Title: Annotated metabolites in kidney of saline-treated control mice

Kidneys were taken from control mice given saline in a study of the antidiabetic drug metformin, with tissue collected seven days after treatment. Small molecules were extracted with solvent and profiled by untargeted liquid chromatography–mass spectrometry in positive ion mode. Only features matched to named compounds are ranked here.

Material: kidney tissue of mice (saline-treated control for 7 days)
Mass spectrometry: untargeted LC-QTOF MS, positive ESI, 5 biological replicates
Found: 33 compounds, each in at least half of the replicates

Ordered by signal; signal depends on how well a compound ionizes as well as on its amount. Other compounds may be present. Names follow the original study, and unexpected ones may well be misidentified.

{"Name": "CAR 2:0", "Detected in": "5/5"}
{"Name": "Creatine", "Detected in": "5/5"}
{"Name": "Hypoxanthine", "Detected in": "5/5"}
{"Name": "Glutamic acid", "Detected in": "5/5"}
{"Name": "LPC 22:6", "Detected in": "5/5"}
{"Name": "Phenylalanine", "Detected in": "5/5"}
{"Name": "CAR 3:0", "Detected in": "5/5"}
{"Name": "LPC 20:4", "Detected in": "5/5"}
{"Name": "Arginine", "Detected in": "5/5"}
{"Name": "Methionine", "Detected in": "5/5"}
{"Name": "SM 34:2;O2", "Detected in": "5/5"}
{"Name": "LPE 20:4", "Detected in": "5/5"}
{"Name": "Tryptophan", "Detected in": "5/5"}
{"Name": "TG 54:6", "Detected in": "5/5"}
{"Name": "Anthranilic acid", "Detected in": "5/5"}
{"Name": "LPE 22:6", "Detected in": "5/5"}
{"Name": "TG 52:4", "Detected in": "5/5"}
{"Name": "PE 34:2", "Detected in": "5/5"}
{"Name": "N6,N6,N6-Trimethyllysine", "Detected in": "5/5"}
{"Name": "TG 56:7", "Detected in": "5/5"}
{"Name": "LPC 22:5", "Detected in": "5/5"}
{"Name": "SM 42:3;O2", "Detected in": "5/5"}
{"Name": "LPC 20:3", "Detected in": "5/5"}
{"Name": "Lysine", "Detected in": "5/5"}
{"Name": "PE 38:6", "Detected in": "5/5"}
{"Name": "CAR 4:0", "Detected in": "5/5"}
{"Name": "TG 58:8", "Detected in": "5/5"}
{"Name": "TG 50:3", "Detected in": "5/5"}
{"Name": "LPC 16:1", "Detected in": "5/5"}
{"Name": "SM 42:2;O2", "Detected in": "5/5"}
{"Name": "gamma-Butyrobetaine", "Detected in": "5/5"}
{"Name": "TG 50:2", "Detected in": "5/5"}
{"Name": "SM 36:1;O2", "Detected in": "4/5"}

Short-chain acylcarnitines, creatine, hypoxanthine and free amino acids such as glutamate and phenylalanine give the strongest signals, together with lysophospholipids. The ranking is by peak height, which depends heavily on how readily each compound ionizes. It is not a measure of relative concentration.